H2afy2 – Core histone macro-H2A, Rattus norvegicus [B1WC28]

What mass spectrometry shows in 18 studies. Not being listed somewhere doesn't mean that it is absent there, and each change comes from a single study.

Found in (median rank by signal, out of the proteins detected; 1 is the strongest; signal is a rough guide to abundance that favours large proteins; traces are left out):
  cortical neurons [rank 290 of 4700 (1 study)]
  heart primordium [rank 610 of 7200 (1 study)]
  primitive heart tube [rank 840 of 7100 (1 study)]
  neurointermediate lobe of pituitary [rank 900 of 7400 (2 studies, 750 to 1100)]
  INS-1 cells [rank 790 of 5000 (1 study)]
  ependymal cells [rank 530 of 1100 (1 study)]
  oligodendrocyte precursor cells [rank 950 of 3400 (1 study)]
  ovary [rank 890 of 2400 (1 study)]
  medial amygdala [rank 1500 of 4500 (1 study)]
  PC12 cells [rank 1300 of 3600 (1 study)]
  medial prefrontal cortex [rank 2000 of 4500 (1 study)]
  frontal cortex [rank 3400 of 6700 (1 study)]
  hippocampus [rank 3000 of 5000 (2 studies, 2900 to 3100)]
  nucleus accumbens [rank 2900 of 4600 (1 study)]
  cardiomyocytes [rank 3300 of 5500 (1 study)]
  heart [rank 3600 of 6700 (1 study)]

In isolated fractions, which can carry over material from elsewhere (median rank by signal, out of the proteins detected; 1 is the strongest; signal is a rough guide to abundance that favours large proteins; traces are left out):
  L6 myoblasts, membranes [rank 300 of 6200 (1 study)]

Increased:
  Tbx18 transduction vs GFP transduction [neonatal rat ventricular myocytes in culture]: 1.4x (n=5)

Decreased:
  3 days of differentiation vs undifferentiated myoblasts [membrane-enriched fraction of rat L6 myoblast cell line differentiated into myotubes]: 1.8x (n=3)
  7-day myotubes vs undifferentiated myoblasts [membrane-enriched fraction of rat L6 myoblast cell line differentiated into myotubes]: 1.8x (n=3)

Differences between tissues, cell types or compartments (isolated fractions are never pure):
  defect callus with scaffold vs contralateral bone, non-diabetic rats, 21 days [femoral bone tissue of rats]: 1.5x higher (n=4)
  defect callus with scaffold vs contralateral bone, diabetic rats, 21 days [femoral bone tissue of rats]: 1.5x higher (n=4)